## Sus scrofa GLUL (Glutamine synthetase)

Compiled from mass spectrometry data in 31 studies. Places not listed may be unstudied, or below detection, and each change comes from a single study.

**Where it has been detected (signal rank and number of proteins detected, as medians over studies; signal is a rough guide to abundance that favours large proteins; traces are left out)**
retina | no. 2 of 610 (3 studies, 1 to 23)
cerebral cortex | no. 65 of 4600 (1 study)
caudate nucleus | no. 85 of 5100 (1 study)
sperm | no. 120 of 1700 (1 study)
sperm | no. 120 of 1500 (2 studies, 90 to 140)
liver | no. 420 of 3700 (2 studies, 370 to 470)
liver | no. 470 of 1500 (1 study)
fermented sausage (Sus scrofa with Lactococcus lactis) | no. 640 of 1900 (1 study)
pancreatic ductal organoids | no. 1700 of 8300 (1 study)
left ventricle | no. 1700 of 5000 (1 study)
skeletal muscle | no. 1500 of 3000 (1 study)
breast | no. 1300 of 2200 (1 study)
airway leukocytes | no. 1400 of 2400 (1 study)
stomach fundus | no. 1400 of 2400 (1 study)
right ventricle | no. 2400 of 5000 (1 study)
stomach pylorus | no. 1900 of 3000 (1 study)
lung | no. 2700 of 6100 (1 study)
pituitary gland | no. 2900 of 6400 (1 study)
distal colon | no. 2100 of 3200 (1 study)
heart left ventricle | no. 2300 of 3500 (1 study)
lung | no. 2700 of 4600 (1 study)
right atrium | no. 3000 of 5200 (1 study)
endometrium | no. 3100 of 5100 (1 study)
pancreas | no. 3600 of 6500 (2 studies, 3200 to 4000)
anterior pituitary cells | no. 3700 of 6400 (1 study)

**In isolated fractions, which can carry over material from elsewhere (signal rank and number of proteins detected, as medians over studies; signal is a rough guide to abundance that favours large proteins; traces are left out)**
gastric parietal cells, tubulovesicles | no. 160 of 2400 (1 study)
gastric parietal cells, stimulation-associated vesicles | no. 180 of 2400 (1 study)
liver, microsomes | no. 160 of 1800 (1 study)
liver, cytosol | no. 170 of 1300 (1 study)
seminal plasma, extracellular vesicles | no. 260 of 1700 (3 studies, 150 to 480)

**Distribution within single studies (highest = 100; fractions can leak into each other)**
left ventricle 100, right ventricle 60, right atrium 36, left atrium 8
distal colon 100, proximal colon 79, jejunum 55

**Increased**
DMD exon 52 deletion vs wild type, younger than 1 week — skeletal muscle of domestic pigs — 4.3-fold (n=4)

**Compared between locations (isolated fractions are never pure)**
left atrium vs left ventricle — heart tissue biopsies of pigs — 12-fold lower (n=3)